Title: ADPRHL2 – ADP-ribosylhydrolase like 2, Sus scrofa [ENSSSCP00000003939]

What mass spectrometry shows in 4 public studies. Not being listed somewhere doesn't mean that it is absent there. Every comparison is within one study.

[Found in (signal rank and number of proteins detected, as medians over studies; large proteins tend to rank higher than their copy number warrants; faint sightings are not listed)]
right ventricle | rank 1300 of 5000 (1 study)
right atrium | rank 1400 of 5200 (1 study)
left atrium | rank 1400 of 5200 (1 study)
left ventricle | rank 1400 of 5000 (1 study)
peripheral blood mononuclear cells | rank 1300 of 2800 (1 study)
ileum | rank 2200 of 3300 (1 study)
granulosa cells | rank 2600 of 4300 (1 study)

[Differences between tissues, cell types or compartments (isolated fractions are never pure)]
jejunum vs proximal colon, in gastrointestinal mucus of adult pig: 1.4× higher (n=3)